Danio rerio crybb2 – Beta-crystallin B2

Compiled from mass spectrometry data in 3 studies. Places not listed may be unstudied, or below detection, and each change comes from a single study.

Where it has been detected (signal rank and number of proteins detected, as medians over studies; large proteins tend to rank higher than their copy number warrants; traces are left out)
- eye  rank 3 of 1700 (2 studies, 1 to 5)

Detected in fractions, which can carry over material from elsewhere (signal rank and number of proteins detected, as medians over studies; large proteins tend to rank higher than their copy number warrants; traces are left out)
- lens, cortex  rank 12 of 1600 (1 study)
- lens, nucleus  rank 12 of 1500 (1 study)